# spk-1, Serine/threonine-protein kinase spk-1, Caenorhabditis elegans

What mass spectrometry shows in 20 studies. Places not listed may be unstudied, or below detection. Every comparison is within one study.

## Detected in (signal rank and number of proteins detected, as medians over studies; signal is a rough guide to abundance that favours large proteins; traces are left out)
• embryo | #830 of 1900 (1 study)
• whole animal | #2100 of 5000 (3 studies, 1900 to 2300)
• young adult | #2200 of 5200 (2 studies, 2100 to 2200)
• gonad | #1600 of 2500 (1 study)
• whole organism | #2300 of 4800 (4 studies, 1300 to 2800)
• L4 larva | #2600 of 6000 (1 study)
• whole body | #2500 of 5200 (5 studies, 1100 to 3400)
• gravid adult | #2300 of 3400 (1 study)

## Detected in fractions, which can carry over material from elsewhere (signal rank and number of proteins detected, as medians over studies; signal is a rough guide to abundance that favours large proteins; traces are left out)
• L4 larva, mitochondria | #1700 of 5900 (1 study)

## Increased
• added Hsp16.2 vs no added chaperone — insoluble fraction of lysate from non-synchronized hsp-17 deletion Caenorhabditis elegans heated at 37 °C — 2.7x (n=4)

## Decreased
• added Sip1 vs no added chaperone — insoluble fraction of lysate from non-synchronized hsp-17 deletion Caenorhabditis elegans heated at 37 °C — 1.8x (n=4)

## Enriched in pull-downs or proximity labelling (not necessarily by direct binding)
• unmodified C RNA bait vs beads only — streptavidin bead pull-downs from gravid adult Caenorhabditis elegans lysate — 4.8x (n=3)
• UNC-45-miniTurbo proximity labelling vs UNC-45-FLAG negative control — streptavidin pull-downs from young adult Caenorhabditis elegans with transgenes expressed in body wall muscle — quantified only in UNC-45 miniTurbo (n=5)

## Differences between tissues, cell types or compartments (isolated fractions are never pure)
• gonad vs intestine, tissue pooled from five worms — Caenorhabditis elegans — 6.2x higher (n=4)